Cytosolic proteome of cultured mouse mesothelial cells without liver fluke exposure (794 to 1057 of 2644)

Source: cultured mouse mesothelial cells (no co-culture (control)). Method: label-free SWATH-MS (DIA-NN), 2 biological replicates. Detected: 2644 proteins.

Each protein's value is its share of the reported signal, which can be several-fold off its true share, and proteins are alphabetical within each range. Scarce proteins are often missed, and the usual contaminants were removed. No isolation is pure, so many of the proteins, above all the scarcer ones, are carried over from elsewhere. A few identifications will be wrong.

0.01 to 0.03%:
* Acaca – Acetyl-CoA carboxylase 1
* Acy1 – Aminoacylase-1
* Adk – Adenosine kinase
* Aga – N(4)-(beta-N-acetylglucosaminyl)-L-asparaginase
* Aimp2 – Aminoacyl tRNA synthase complex-interacting multifunctional protein 2
* Aip – AH receptor-interacting protein
* Aldh7a1 – Alpha-aminoadipic semialdehyde dehydrogenase
* Anapc1 – Anaphase-promoting complex subunit 1
* Anp32e – Acidic leucine-rich nuclear phosphoprotein 32 family member E
* Anxa4 – Annexin A4
* Ap2a1 – AP-2 complex subunit alpha-1
* Arhgef1 – Rho guanine nucleotide exchange factor 1
* Arl2 – ADP-ribosylation factor-like protein 2
* Bag3 – BAG family molecular chaperone regulator 3
* Bccip – BRCA2 and CDKN1A-interacting protein
* Btf3 – Transcription factor BTF3
* Btf3l4 – Transcription factor BTF3 homolog 4
* Capns1 – Calpain small subunit 1
* Cars1 – Cysteine--tRNA ligase, cytoplasmic
* Cavin3 – Caveolae-associated protein 3
* Cdc16 – Cell division cycle protein 16 homolog
* Cdc73 – Parafibromin
* Copb1 – Coatomer subunit beta
* Copg2 – Coatomer subunit gamma-2
* Cops2 – COP9 signalosome complex subunit 2
* Cops4 – COP9 signalosome complex subunit 4
* Cotl1 – Coactosin-like protein
* Crk – Adapter molecule crk
* Csde1 – Cold shock domain-containing protein E1
* Cstf2 – Cleavage stimulation factor subunit 2
* Ctsa – Lysosomal protective protein
* Ddx39b – Spliceosome RNA helicase Ddx39b
* Dhx8 – ATP-dependent RNA helicase DHX8
* Drap1 – Dr1-associated corepressor
* Dut – Deoxyuridine 5'-triphosphate nucleotidohydrolase
* Dynll1 – Dynein light chain 1, cytoplasmic
* Ecpas – Proteasome adapter and scaffold protein ECM29
* Eif3m – Eukaryotic translation initiation factor 3 subunit M
* Eif4h – Eukaryotic translation initiation factor 4H
* Elp3 – Elongator complex protein 3
* Emc8 – ER membrane protein complex subunit 8
* Ero1a – ERO1-like protein alpha
* Erp29 – Endoplasmic reticulum resident protein 29
* FAM120A – Constitutive coactivator of PPAR-gamma-like protein 1
* Fam136a – Protein FAM136A
* Fam98b – Protein FAM98B
* Farsb – Phenylalanine--tRNA ligase beta subunit
* Fkbp10 – Peptidyl-prolyl cis-trans isomerase FKBP10
* Fth1 – Ferritin heavy chain
* Fuca1 – Tissue alpha-L-fucosidase
* Gapvd1 – GTPase-activating protein and VPS9 domain-containing protein 1
* Gfus – GDP-L-fucose synthase
* Gmfb – Glia maturation factor beta
* Gphn – Gephyrin
* H2ac20/Hist2h2aa1 – Histone H2A type 2-C
* Heatr3 – HEAT repeat-containing protein 3
* Hnrnpa0 – Heterogeneous nuclear ribonucleoprotein A0
* Hnrnph1 – Heterogeneous nuclear ribonucleoprotein H
* Hspa14 – Heat shock 70 kDa protein 14
* Htatsf1 – 17S U2 SnRNP complex component HTATSF1
* Ilk – Scaffold protein ILK
* Impa1 – Inositol monophosphatase 1
* Iqgap2 – Ras GTPase-activating-like protein IQGAP2
* Jpt2 – Jupiter microtubule associated homolog 2
* Kcnab2 – Voltage-gated potassium channel subunit beta-2
* Kif5b – Kinesin-1 heavy chain
* Klhdc4 – Kelch domain-containing protein 4
* Kpna2 – Importin subunit alpha-1
* Kpna3 – Importin subunit alpha-4
* Larp1 – La-related protein 1
* Luc7l2 – Putative RNA-binding protein Luc7-like 2
* Me1 – NADP-dependent malic enzyme
* Memo1 – Protein MEMO1
* Mycbp – c-Myc-binding protein
* Myg1 – MYG1 exonuclease
* Naa25 – N-alpha-acetyltransferase 25, NatB auxiliary subunit
* Naga – Alpha-N-acetylgalactosaminidase
* Nans – N-acetylneuraminate-9-phosphate synthase
* Nars1 – Asparagine--tRNA ligase, cytoplasmic
* Nfkb2 – Nuclear factor NF-kappa-B p100 subunit
* Nherf1 – Na(+)/H(+) exchange regulatory cofactor NHE-RF1
* Nle1 – Notchless protein homolog 1
* Nolc1 – Nucleolar and coiled-body phosphoprotein 1
* Nop56 – Nucleolar protein 56
* Nploc4 – Nuclear protein localization protein 4 homolog
* Nup93 – Nuclear pore complex protein Nup93
* Otub1 – Ubiquitin thioesterase OTUB1
* Oxsr1 – Serine/threonine-protein kinase OSR1
* Papss1 – Bifunctional 3'-phosphoadenosine 5'-phosphosulfate synthase 1
* Pbdc1 – Protein PBDC1
* Pcca – Propionyl-CoA carboxylase alpha chain, mitochondrial
* Pex6 – Peroxisomal ATPase PEX6
* Pfkm – ATP-dependent 6-phosphofructokinase, muscle type
* Plpbp – Pyridoxal phosphate homeostasis protein
* Polr1c – DNA-directed RNA polymerases I and III subunit RPAC1
* Polr2l – DNA-directed RNA polymerases I, II, and III subunit RPABC5
* Prkaca/Prkacb – cAMP-dependent protein kinase catalytic subunit alpha
* Psmb8 – Proteasome subunit beta type-8
* Psmd4 – 26S proteasome non-ATPase regulatory subunit 4
* Psmd5 – 26S proteasome non-ATPase regulatory subunit 5
* Psmf1 – Proteasome inhibitor PI31 subunit
* Ptms – Parathymosin
* Qdpr – Dihydropteridine reductase
* Rab1a – Ras-related protein Rab-1A
* Rab1b – Ras-related protein Rab-1B
* Rab43 – Ras-related protein Rab-43
* Rab7a – Ras-related protein Rab-7a
* Ranbp2 – E3 SUMO-protein ligase RanBP2
* Rnf7 – RING-box protein 2
* Rpa2 – Replication protein A 32 kDa subunit
* Rpa3 – Replication protein A 14 kDa subunit
* Rrbp1 – Ribosome-binding protein 1
* Rrm1 – Ribonucleoside-diphosphate reductase large subunit
* Rrp9 – U3 small nucleolar RNA-interacting protein 2
* Sart3 – Spliceosome associated factor 3, U4/U6 recycling protein
* Sec13 – Protein SEC13 homolog
* Sf3b1 – Splicing factor 3B subunit 1
* Shmt1 – Serine hydroxymethyltransferase, cytosolic
* Skp1 – S-phase kinase-associated protein 1
* Snx2 – Sorting nexin-2
* Sorbs3 – Vinexin
* Srp9 – Signal recognition particle 9 kDa protein
* Sumf2 – Inactive C-alpha-formylglycine-generating enzyme 2
* Supt6h – Transcription elongation factor SPT6
* Tbcd – Tubulin-specific chaperone D
* Tmod3 – Tropomodulin-3
* Tnpo3 – Transportin-3
* Tpmt – Thiopurine S-methyltransferase
* transcript=maker-scaffold10x_1528_pilon-snap-gene-0.13-mRNA-1
* transcript=maker-scaffold10x_370_pilon-augustus-gene-0.31-mRNA-1
* transcript=maker-scaffold10x_504_pilon-snap-gene-0.7-mRNA-1
* transcript=maker-scaffold10x_966_pilon-snap-gene-0.85-mRNA-1
* Trip13 – Pachytene checkpoint protein 2 homolog
* Trmt2a – tRNA (uracil-5-)-methyltransferase homolog A
* Tsn – Translin
* Ube2c – Ubiquitin-conjugating enzyme E2 C
* Ubqln2 – Ubiquilin-2
* Ubtf – Nucleolar transcription factor 1
* Ubxn1 – UBX domain-containing protein 1
* Uchl4/Uchl3 – Ubiquitin carboxyl-terminal hydrolase isozyme L4
* Ugp2 – UTP--glucose-1-phosphate uridylyltransferase
* Uprt – Uracil phosphoribosyltransferase homolog
* Usp15 – Ubiquitin carboxyl-terminal hydrolase 15
* Vwa5a – von Willebrand factor A domain-containing protein 5A
* Wdr12 – Ribosome biogenesis protein WDR12

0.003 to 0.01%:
* Aamp – Angio-associated migratory cell protein
* Aarsd1 – Alanyl-tRNA editing protein Aarsd1
* Abcb1a – ATP-dependent translocase ABCB1
* Actbl2 – Beta-actin-like protein 2
* Adrm1 – Proteasomal ubiquitin receptor ADRM1
* Aldh9a1 – 4-trimethylaminobutyraldehyde dehydrogenase
* Ampd2 – AMP deaminase 2
* Anapc2 – Anaphase-promoting complex subunit 2
* Ap2m1 – AP-2 complex subunit mu
* Arcn1 – Coatomer subunit delta
* Arl1 – ADP-ribosylation factor-like protein 1
* Asns – Asparagine synthetase [glutamine-hydrolyzing]
* Atp5f1b – ATP synthase F(1) complex catalytic subunit beta, mitochondrial
* Bcat1 – Branched-chain-amino-acid aminotransferase, cytosolic
* Bcl2l13 – Bcl-2-like protein 13
* Blmh – Bleomycin hydrolase
* Bub3 – Mitotic checkpoint protein BUB3
* Cant1 – Soluble calcium-activated nucleotidase 1
* Ccar2 – Cell cycle and apoptosis regulator protein 2
* Cdk2 – Cyclin-dependent kinase 2
* Cdk4 – Cyclin-dependent kinase 4
* Celf1 – CUGBP Elav-like family member 1
* Ces1h – Carboxylic ester hydrolase
* Dctn3 – Dynactin subunit 3
* Ddt – D-dopachrome decarboxylase
* Ddx23 – Probable ATP-dependent RNA helicase DDX23
* Ddx46 – Probable ATP-dependent RNA helicase DDX46
* Dhx30 – ATP-dependent RNA helicase DHX30
* Dhx9 – ATP-dependent RNA helicase A
* Dis3 – Exosome complex exonuclease RRP44
* Edc4 – Enhancer of mRNA-decapping protein 4
* Eif1a – Eukaryotic translation initiation factor 1A
* Eif2a – Eukaryotic translation initiation factor 2A
* Esyt2 – Extended synaptotagmin-2
* Fah – Fumarylacetoacetase
* Fkbp5 – Peptidyl-prolyl cis-trans isomerase FKBP5
* Flii – Protein flightless-1 homolog
* Get4 – Golgi to ER traffic protein 4 homolog
* Glod4 – Glyoxalase domain-containing protein 4
* Gnl1 – Guanine nucleotide-binding protein-like 1
* Got2 – Aspartate aminotransferase, mitochondrial
* Gstm6 – Glutathione S-transferase Mu 6
* Hddc2 – 5'-deoxynucleotidase HDDC2
* Hmgb2 – High mobility group protein B2
* Hnrnpr – Heterogeneous nuclear ribonucleoprotein Q
* Hspa9 – Stress-70 protein, mitochondrial
* Ide – Insulin-degrading enzyme
* Jmjd6 – Bifunctional arginine demethylase and lysyl-hydroxylase JMJD6
* Kpna6 – Importin subunit alpha-7
* Las1l – Ribosomal biogenesis protein LAS1L
* Lin7c – Protein lin-7 homolog C
* Mapk3 – Mitogen-activated protein kinase 3
* Mdh2 – Malate dehydrogenase, mitochondrial
* Mybbp1a – Myb-binding protein 1A
* Mydgf – Myeloid-derived growth factor
* Myo1c – Unconventional myosin-Ic
* Nap1l4 – Nucleosome assembly protein 1-like 4
* Napa – Alpha-soluble NSF attachment protein
* Ncapd2 – Condensin complex subunit 1
* Ncbp1 – Nuclear cap-binding protein subunit 1
* Nono – Non-POU domain-containing octamer-binding protein
* Nop58 – Nucleolar protein 58
* Nufip2 – FMR1-interacting protein NUFIP2
* Ostf1 – Osteoclast-stimulating factor 1
* Pcmt1 – Protein-L-isoaspartate(D-aspartate) O-methyltransferase
* Pcnp – PEST proteolytic signal-containing nuclear protein
* Pdxk – Pyridoxal kinase
* Pepd – Xaa-Pro dipeptidase
* Pfdn5 – Prefoldin subunit 5
* Pgm3 – Phosphoacetylglucosamine mutase
* Pin1 – Peptidyl-prolyl cis-trans isomerase NIMA-interacting 1
* Pip4k2c – Phosphatidylinositol 5-phosphate 4-kinase type-2 gamma
* Pls1 – Plastin-1
* Ppp2r1b – Serine/threonine-protein phosphatase 2A 65 kDa regulatory subunit A beta isoform
* Prpf19 – Pre-mRNA-processing factor 19
* Prpf38a – Pre-mRNA-splicing factor 38A
* Prpf4 – U4/U6 small nuclear ribonucleoprotein Prp4
* Psmg4 – Proteasome assembly chaperone 4
* Ptbp1 – Polypyrimidine tract-binding protein 1
* Purb – Transcriptional regulator protein Pur-beta
* Rbbp9 – Serine hydrolase RBBP9
* Rela – Transcription factor p65
* Rfk – Riboflavin kinase
* Rin1 – Ras and Rab interactor 1
* Rnps1 – RNA-binding protein with serine-rich domain 1
* Rragc – Ras-related GTP-binding protein C
* Sepsecs – O-phosphoseryl-tRNA(Sec) selenium transferase
* Septin9 – Septin-9
* Sf3a1 – Splicing factor 3A subunit 1
* Sf3b6 – Splicing factor 3B subunit 6
* Smc2 – Structural maintenance of chromosomes protein 2
* Snu13 – NHP2-like protein 1
* Spag9 – C-Jun-amino-terminal kinase-interacting protein 4
* Srp68 – Signal recognition particle subunit SRP68
* Srp72 – Signal recognition particle subunit SRP72
* Tia1/Tial1 – Cytotoxic granule associated RNA binding protein TIA1
* Tiprl – TIP41-like protein
* Tnpo1 – Transportin-1
* Tomm34 – Mitochondrial import receptor subunit TOM34
* Tpm1 – Tropomyosin alpha-1 chain
* transcript=augustus_masked-scaffold10x_355_pilon-processed-gene-0.44-mRNA-1
* transcript=maker-scaffold10x_390_pilon-snap-gene-0.27-mRNA-1
* transcript=snap_masked-scaffold10x_925_pilon-processed-gene-0.9-mRNA-1
* Trappc3 – Trafficking protein particle complex subunit 3
* Trnt1 – CCA tRNA nucleotidyltransferase 1, mitochondrial
* Uap1 – UDP-N-acetylhexosamine pyrophosphorylase
* Uba2 – SUMO-activating enzyme subunit 2
* Uba3 – NEDD8-activating enzyme E1 catalytic subunit
* Uba6 – Ubiquitin-like modifier-activating enzyme 6
* Ube2e1 – Ubiquitin-conjugating enzyme E2 E1
* Ube2s – Ubiquitin-conjugating enzyme E2 S
* Ubqln1 – Ubiquilin-1
* Uck2 – Uridine-cytidine kinase 2
* Ufm1 – Ubiquitin-fold modifier 1
* Usp7 – Ubiquitin carboxyl-terminal hydrolase 7
* Vars1 – Valine--tRNA ligase
* Vps4b – Vacuolar protein sorting-associated protein 4B
* Wdhd1 – WD repeat and HMG-box DNA-binding protein 1
* Ykt6 – Synaptobrevin homolog YKT6